## SCO3322, Membrane protein in Streptomyces coelicolor

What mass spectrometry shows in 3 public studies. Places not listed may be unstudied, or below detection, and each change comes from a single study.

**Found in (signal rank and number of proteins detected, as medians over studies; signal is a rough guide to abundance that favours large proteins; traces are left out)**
  cultured cells | rank 810 of 2000 (3 studies, 790 to 1000)

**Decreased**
  strain 2H1I vs wild type [Streptomyces coelicolor colonies grown on SFM agar]: 1.9-fold (n=3)
  strain 9H1A vs wild type [Streptomyces coelicolor colonies grown on SFM agar]: 2.8-fold (n=3)